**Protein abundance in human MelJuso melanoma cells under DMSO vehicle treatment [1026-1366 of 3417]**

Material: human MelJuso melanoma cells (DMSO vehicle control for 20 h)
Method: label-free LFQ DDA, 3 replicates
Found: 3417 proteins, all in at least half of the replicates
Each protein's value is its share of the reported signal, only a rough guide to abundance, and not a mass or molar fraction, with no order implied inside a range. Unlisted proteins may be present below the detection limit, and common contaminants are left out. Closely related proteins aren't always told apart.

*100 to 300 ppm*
ABHD10, Palmitoyl-protein thioesterase ABHD10, mitochondrial
ACAA2, 3-ketoacyl-CoA thiolase, mitochondrial
ACBD3, Golgi resident protein GCP60
AGK, Acylglycerol kinase, mitochondrial
AIMP2, Aminoacyl tRNA synthase complex-interacting multifunctional protein 2
AIP, AH receptor-interacting protein
AKR1A1, Aldo-keto reductase family 1 member A1
ALDH2, Aldehyde dehydrogenase, mitochondrial
ANKLE2, Ankyrin repeat and LEM domain-containing protein 2
ATP5F1D, ATP synthase F(1) complex subunit delta, mitochondrial
ATP5MF-PTCD1, Pentatricopeptide repeat-containing protein 1, mitochondrial
ATP5MK, ATP synthase F(0) complex subunit k, mitochondrial
BCCIP, BRCA2 and CDKN1A-interacting protein
BLMH, Bleomycin hydrolase
BMS1, Ribosome biogenesis protein BMS1 homolog
BOP1, Ribosome biogenesis protein BOP1
BTF3, Transcription factor BTF3
BYSL, Bystin
CARM1, Histone-arginine methyltransferase CARM1
CAVIN3, Caveolae-associated protein 3
CEP170, Centrosomal protein of 170 kDa
CHTOP, Chromatin target of PRMT1 protein
CISD2, CDGSH iron-sulfur domain-containing protein 2
CLINT1, Clathrin interactor 1
CLUH, Clustered mitochondria protein homolog
CMPK1, UMP-CMP kinase
COASY, Bifunctional coenzyme A synthase
COPS2, COP9 signalosome complex subunit 2
COPS3, COP9 signalosome complex subunit 3
COPZ1, Coatomer subunit zeta-1
CORO1B, Coronin-1B
CSTF2, Cleavage stimulation factor subunit 2
CTBP1, C-terminal-binding protein 1
CTSB, Cathepsin B
CYRIB, CYFIP-related Rac1 interactor B
DAD1, Dolichyl-diphosphooligosaccharide--protein glycosyltransferase subunit DAD1
DAZAP1, DAZ-associated protein 1
DBNL, Drebrin-like protein
DDT/DDTL, D-dopachrome decarboxylase
DDX39A, ATP-dependent RNA helicase DDX39A
DDX54, ATP-dependent RNA helicase DDX54
DDX56, Probable ATP-dependent RNA helicase DDX56
DECR1, 2,4-dienoyl-CoA reductase [(3E)-enoyl-CoA-producing], mitochondrial
DIDO1, Death-inducer obliterator 1
DIS3, Exosome complex exonuclease RRP44
DNAJB1, DnaJ homolog subfamily B member 1
DNAJC7, DnaJ homolog subfamily C member 7
DYNLL1, Dynein light chain 1, cytoplasmic
EDC4, Enhancer of mRNA-decapping protein 4
EIF5, Eukaryotic translation initiation factor 5
EMG1, Ribosomal RNA small subunit methyltransferase NEP1
ENO2, Gamma-enolase
ESD, S-formylglutathione hydrolase
FAM114A1, Protein NOXP20
G3BP2, Ras GTPase-activating protein-binding protein 2
GALNT2, Polypeptide N-acetylgalactosaminyltransferase 2
GATAD2B, Transcriptional repressor p66-beta
GEMIN5, Gem-associated protein 5
GET3, ATPase GET3
GGH, Gamma-glutamyl hydrolase
GLOD4, Glyoxalase domain-containing protein 4
GNL2, Nucleolar GTP-binding protein 2
GSS, Glutathione synthetase
H1-10, Histone H1.10
HACD3, Very-long-chain (3R)-3-hydroxyacyl-CoA dehydratase 3
HERC1, Probable E3 ubiquitin-protein ligase HERC1
HIBADH, 3-hydroxyisobutyrate dehydrogenase, mitochondrial
HK2, Hexokinase-2
HM13, Signal peptide peptidase
HMGB3, High mobility group protein B3
HSP90AB4P, Putative heat shock protein HSP 90-beta 4
IDH1, Isocitrate dehydrogenase [NADP] cytoplasmic
IFI16, Gamma-interferon-inducible protein 16
ILVBL, 2-hydroxyacyl-CoA lyase 2
IMPA1, Inositol monophosphatase 1
ITGA2, Integrin alpha-2
ITPA, Inosine triphosphate pyrophosphatase
KPNA4, Importin subunit alpha-3
KPNA6, Importin subunit alpha-7
LAMP1, Lysosome-associated membrane glycoprotein 1
LIMA1, LIM domain and actin-binding protein 1
LPCAT2, Lysophosphatidylcholine acyltransferase 2
LUC7L3, Luc7-like protein 3
MACF1, Microtubule-actin cross-linking factor 1, isoforms 1/2/3/4/5
MAP2K1, Dual specificity mitogen-activated protein kinase kinase 1
MAT2B, Methionine adenosyltransferase 2 subunit beta
MESD, LRP chaperone MESD
METAP2, Methionine aminopeptidase 2
MPDU1, Mannose-P-dolichol utilization defect 1 protein
MTHFD2, Bifunctional methylenetetrahydrofolate dehydrogenase/cyclohydrolase, mitochondrial
MTPN, Myotrophin
NAP1L4, Nucleosome assembly protein 1-like 4
NCAPG, Condensin complex subunit 3
NDUFA13, NADH dehydrogenase [ubiquinone] 1 alpha subcomplex subunit 13
NDUFB10, NADH dehydrogenase [ubiquinone] 1 beta subcomplex subunit 10
NDUFV1, NADH dehydrogenase [ubiquinone] flavoprotein 1, mitochondrial
NIFK, MKI67 FHA domain-interacting nucleolar phosphoprotein
NIT2, Omega-amidase NIT2
NOL6, Nucleolar protein 6
NOP16, Nucleolar protein 16
NOP9, Nucleolar protein 9
NPLOC4, Nuclear protein localization protein 4 homolog
NUP214, Nuclear pore complex protein Nup214
NUP98, Nuclear pore complex protein Nup98-Nup96
NUTF2, Nuclear transport factor 2
OSBP, Oxysterol-binding protein 1
OXSR1, Serine/threonine-protein kinase OSR1
PABPN1, Polyadenylate-binding protein 2
PCMT1, Protein-L-isoaspartate(D-aspartate) O-methyltransferase
PDE1C, Dual specificity calcium/calmodulin-dependent 3',5'-cyclic nucleotide phosphodiesterase 1C
PDS5A, Sister chromatid cohesion protein PDS5 homolog A
PFDN5, Prefoldin subunit 5
PITPNB, Phosphatidylinositol transfer protein beta isoform
PLOD1, Procollagen-lysine,2-oxoglutarate 5-dioxygenase 1
PMPCA, Mitochondrial-processing peptidase subunit alpha
PPA2, Inorganic pyrophosphatase 2, mitochondrial
PPP1CB, Serine/threonine-protein phosphatase PP1-beta catalytic subunit
PPP2R2A, Serine/threonine-protein phosphatase 2A 55 kDa regulatory subunit B alpha isoform
PPP3CA, Protein phosphatase 3 catalytic subunit alpha
PRKAR1A, cAMP-dependent protein kinase type I-alpha regulatory subunit
PRPF31, U4/U6 small nuclear ribonucleoprotein Prp31
PRPS2, Ribose-phosphate pyrophosphokinase 2
PSMD4, 26S proteasome non-ATPase regulatory subunit 4
PWP2, Periodic tryptophan protein 2 homolog
RAB1B, Ras-related protein Rab-1B
RALA, Ras-related protein Ral-A
RAVER1, Ribonucleoprotein PTB-binding 1
RBM10, RNA-binding protein 10
RDX, Radixin
RLIG1, RNA ligase 1
RNPS1, RNA-binding protein with serine-rich domain 1
ROCK2, Rho-associated protein kinase 2
RPA2, Replication protein A 32 kDa subunit
RPL7L1, Ribosomal protein uL30-like
RPRD1B, Regulation of nuclear pre-mRNA domain-containing protein 1B
RPS21, Small ribosomal subunit protein eS21
SAFB, Scaffold attachment factor B1
SBDS, Ribosome maturation protein SBDS
SCAMP3, Secretory carrier-associated membrane protein 3
SEC13, Protein SEC13 homolog
SEC31A, Protein transport protein Sec31A
SF3A2, Splicing factor 3A subunit 2
SH3KBP1, SH3 domain-containing kinase-binding protein 1
SKP1, S-phase kinase-associated protein 1
SLC25A1, Tricarboxylate transport protein, mitochondrial
SLC25A4, ADP/ATP translocase 1
SLIRP, SRA stem-loop-interacting RNA-binding protein, mitochondrial
SMU1, WD40 repeat-containing protein SMU1
SNRNP40, U5 small nuclear ribonucleoprotein 40 kDa protein
SNW1, SNW domain-containing protein 1
SORD, Sorbitol dehydrogenase
SQSTM1, Sequestosome-1
SRP54, Signal recognition particle subunit SRP54
SRP9, Signal recognition particle 9 kDa protein
SRSF10, Serine/arginine-rich splicing factor 10
SRSF5, Serine/arginine-rich splicing factor 5
STOM, Stomatin
SUGT1, Protein SGT1 homolog
TBL3, Transducin beta-like protein 3
THOC2, THO complex subunit 2
TIAL1, Nucleolysin TIAR
TIMM50, Mitochondrial import inner membrane translocase subunit TIM50
TIPRL, TIP41-like protein
TM9SF3, Transmembrane 9 superfamily member 3
TMED7, Transmembrane emp24 domain-containing protein 7
TMEM109, Voltage-gated monoatomic cation channel TMEM109
TOP2A, DNA topoisomerase 2-alpha
TPM2, Tropomyosin beta chain
TPP2, Tripeptidyl-peptidase 2
TRAM1, Translocating chain-associated membrane protein 1
TWF1, Twinfilin-1
TXNDC12, Thioredoxin domain-containing protein 12
U2AF1, Splicing factor U2AF 35 kDa subunit
U2SURP, U2 snRNP-associated SURP motif-containing protein
UBA6, Ubiquitin-like modifier-activating enzyme 6
UBE2K, Ubiquitin-conjugating enzyme E2 K
UQCRFS1/UQCRFS1P1, Cytochrome b-c1 complex subunit Rieske, mitochondrial
USP10, Ubiquitin carboxyl-terminal hydrolase 10
WDR12, Ribosome biogenesis protein WDR12
WDR3, WD repeat-containing protein 3
WDR36, WD repeat-containing protein 36
XPNPEP1, Xaa-Pro aminopeptidase 1
ZNF207, BUB3-interacting and GLEBS motif-containing protein ZNF207
ZNF326, DBIRD complex subunit ZNF326

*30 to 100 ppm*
ACAT2, Acetyl-CoA acetyltransferase, cytosolic
ACO1, Cytoplasmic aconitate hydratase
ADD1, Alpha-adducin
ADRM1, Proteasomal ubiquitin receptor ADRM1
ALDH16A1, Aldehyde dehydrogenase family 16 member A1
ALDH3A2, Aldehyde dehydrogenase family 3 member A2
ANXA4, Annexin A4
AP1B1, AP-1 complex subunit beta-1
AP2M1, AP-2 complex subunit mu
APRT, Adenine phosphoribosyltransferase
AQR, RNA helicase aquarius
ARPC1B, Actin-related protein 2/3 complex subunit 1B
ASPH, Aspartyl/asparaginyl beta-hydroxylase
ATP13A1, Endoplasmic reticulum transmembrane helix translocase
ATP1B1, Sodium/potassium-transporting ATPase subunit beta-1
ATP2B4, Plasma membrane calcium-transporting ATPase 4
ATP6V1B2, V-type proton ATPase subunit B, brain isoform
B2M, Beta-2-microglobulin
BAX, Apoptosis regulator BAX
CALD1, Caldesmon
CAPG, Macrophage-capping protein
CBX5, Chromobox protein homolog 5
CCAR1, Cell division cycle and apoptosis regulator protein 1
CD74, HLA class II histocompatibility antigen gamma chain
CHCHD3, MICOS complex subunit MIC19
CIAPIN1, Anamorsin
CLTB, Clathrin light chain B
COPS4, COP9 signalosome complex subunit 4
COPS5, COP9 signalosome complex subunit 5
CSNK2A2, Casein kinase II subunit alpha'
CSRP1, Cysteine and glycine-rich protein 1
DAP3, Small ribosomal subunit protein mS29
DIMT1, Dimethyladenosine transferase
DPP3, Dipeptidyl peptidase 3
DYNC1LI1, Cytoplasmic dynein 1 light intermediate chain 1
EBP, 3-beta-hydroxysteroid-Delta(8),Delta(7)-isomerase
EMC1, ER membrane protein complex subunit 1
ETHE1, Persulfide dioxygenase ETHE1, mitochondrial
FXR2, RNA-binding protein FXR2
GALE, UDP-glucose 4-epimerase
GAR1, H/ACA ribonucleoprotein complex subunit 1
GFM1, Elongation factor G, mitochondrial
GNA11, Guanine nucleotide-binding protein subunit alpha-11
GNAI3, Guanine nucleotide-binding protein G(i) subunit alpha-3
GNPDA1, Glucosamine-6-phosphate deaminase 1
GOLGB1, Golgin subfamily B member 1
GRHPR, Glyoxylate reductase/hydroxypyruvate reductase
HAT1, Histone acetyltransferase type B catalytic subunit
HCCS, Holocytochrome c-type synthase
HDAC2, Histone deacetylase 2
HLA-A, HLA class I histocompatibility antigen, A alpha chain
HMOX2, Heme oxygenase 2
HOOK3, Protein Hook homolog 3
HSDL2, Hydroxysteroid dehydrogenase-like protein 2
HSPB1, Heat shock protein beta-1
IDE, Insulin-degrading enzyme
INTS3, Integrator complex subunit 3
JPT1, Jupiter microtubule associated homolog 1
JUN, Transcription factor Jun
KLC2, Kinesin light chain 2
LAMC1, Laminin subunit gamma-1
LRRFIP1, Leucine-rich repeat flightless-interacting protein 1
M0QYT0, RRM domain-containing protein
MAPK1, Mitogen-activated protein kinase 1
MAVS, Mitochondrial antiviral-signaling protein
MLEC, Malectin
MPHOSPH10, U3 small nucleolar ribonucleoprotein protein MPP10
MRI1, Methylthioribose-1-phosphate isomerase
MRPL11, Large ribosomal subunit protein uL11m
MRPL13, Large ribosomal subunit protein uL13m
MRPS27, Small ribosomal subunit protein mS27
NAA10, N-alpha-acetyltransferase 10
NDUFA10, NADH dehydrogenase [ubiquinone] 1 alpha subcomplex subunit 10, mitochondrial
NDUFA8, NADH dehydrogenase [ubiquinone] 1 alpha subcomplex subunit 8
NDUFB9, NADH dehydrogenase [ubiquinone] 1 beta subcomplex subunit 9
NHP2, H/ACA ribonucleoprotein complex subunit 2
NIP7, 60S ribosome subunit biogenesis protein NIP7 homolog
NIPSNAP1, Protein NipSnap homolog 1
NOC4L, Nucleolar complex protein 4 homolog
NOP14, Nucleolar protein 14
NUP133, Nuclear pore complex protein Nup133
NUP160, Nuclear pore complex protein Nup160
OPA1, Dynamin-like GTPase OPA1, mitochondrial
OXCT1, Succinyl-CoA:3-ketoacid coenzyme A transferase 1, mitochondrial
P4HA1, Prolyl 4-hydroxylase subunit alpha-1
PAGE2/PAGE2B, P antigen family member 2
PDCD4, Programmed cell death protein 4
PDLIM7, PDZ and LIM domain protein 7
PDP1, [Pyruvate dehydrogenase [acetyl-transferring]]-phosphatase 1, mitochondrial
PDPR, Pyruvate dehydrogenase phosphatase regulatory subunit, mitochondrial
PEA15, Astrocytic phosphoprotein PEA-15
PFN2, Profilin-2
PICALM, Phosphatidylinositol-binding clathrin assembly protein
PKP4, Plakophilin-4
PML, Protein PML
PMPCB, Mitochondrial-processing peptidase subunit beta
POFUT1, GDP-fucose protein O-fucosyltransferase 1
POLR1C, DNA-directed RNA polymerases I and III subunit RPAC1
POP1, Ribonucleases P/MRP protein subunit POP1
PPIH, Peptidyl-prolyl cis-trans isomerase H
PPP1R12A, Protein phosphatase 1 regulatory subunit 12A
PPT1, Palmitoyl-protein thioesterase 1
PRKACA, cAMP-dependent protein kinase catalytic subunit alpha
PRPF3, U4/U6 small nuclear ribonucleoprotein Prp3
PRPF40A, Pre-mRNA-processing factor 40 homolog A
PSMD5, 26S proteasome non-ATPase regulatory subunit 5
PXN, Paxillin
QDPR, Dihydropteridine reductase
RAB21, Ras-related protein Rab-21
RAB8A, Ras-related protein Rab-8A
RAE1, mRNA export factor RAE1
RBM4/RBM4B, RNA-binding protein 4
RCN2, Reticulocalbin-2
RO60, RNA-binding protein RO60
SACM1L, Phosphatidylinositol-3-phosphatase SAC1
SAR1A, Small COPII coat GTPase SAR1A
SCP2, Sterol carrier protein 2
SDHB, Succinate dehydrogenase [ubiquinone] iron-sulfur subunit, mitochondrial
SEC23B, Protein transport protein Sec23B
SH3GL1, Endophilin-A2
SLC1A5, Neutral amino acid transporter B(0)
SLK, STE20-like serine/threonine-protein kinase
SLTM, SAFB-like transcription modulator
SNRPC, U1 small nuclear ribonucleoprotein C
SON, Protein SON
SPCS1, Signal peptidase complex subunit 1
SPCS2, Signal peptidase complex subunit 2
SSR1, Translocon-associated protein subunit alpha
STAT1, Signal transducer and activator of transcription 1-alpha/beta
STMN1, Stathmin
SUMF2, Inactive C-alpha-formylglycine-generating enzyme 2
SUPT5H, Transcription elongation factor SPT5
TASOR2, Protein TASOR 2
TCEA1, Transcription elongation factor A protein 1
TEX10, Testis-expressed protein 10
TFAM, Transcription factor A, mitochondrial
TFG, Protein TFG
TMED9, Transmembrane emp24 domain-containing protein 9
TMOD3, Tropomodulin-3
TOMM7, Mitochondrial import receptor subunit TOM7 homolog
TOR1AIP2, Torsin-1A-interacting protein 2
TRIP13, Pachytene checkpoint protein 2 homolog
TSN, Translin
TUBG1/TUBG2, Tubulin gamma-1 chain
UBE2L3, Ubiquitin-conjugating enzyme E2 L3
UBQLN4, Ubiquilin-4
UQCRB, Cytochrome b-c1 complex subunit 7
USP39, Ubiquitin carboxyl-terminal hydrolase 39
UTP20, Small subunit processome component 20 homolog
VASP, Vasodilator-stimulated phosphoprotein
WBP11, WW domain-binding protein 11
WDR18, WD repeat-containing protein 18
WDR43, WD repeat-containing protein 43
XPO5, Exportin-5
XPO7, Exportin-7
YBX3, Y-box-binding protein 3
ZRANB2, Zinc finger Ran-binding domain-containing protein 2